# HexCer 18:1;O3/23:0;O

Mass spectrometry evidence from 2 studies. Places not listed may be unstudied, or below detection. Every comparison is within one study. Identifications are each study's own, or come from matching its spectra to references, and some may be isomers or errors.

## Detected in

bulb (Allium sativum)	1 study
aerial parts (Arabidopsis thaliana)	1 study
fruit (Fragaria x ananassa)	1 study
leaf (Lactuca sativa)	1 study
fruit (Malus domestica)	1 study
leaf (Ocimum basilicum)	1 study
aerial parts (Oryza sativa)	1 study
fruit (Solanum lycopersicum)	1 study
aerial parts (Solanum melongena)	1 study